## Arabidopsis thaliana DELTA-ADR (AP-3 complex subunit delta)

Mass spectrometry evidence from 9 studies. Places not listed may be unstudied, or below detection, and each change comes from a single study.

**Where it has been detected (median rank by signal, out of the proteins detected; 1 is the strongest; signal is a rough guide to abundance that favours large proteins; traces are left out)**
- seedling  #2900 of 5800 (3 studies, 2600 to 3900)
- whole plant  #4200 of 10000 (1 study)
- root  #3500 of 7100 (4 studies, 3000 to 4200)
- seed  #4200 of 7800 (1 study)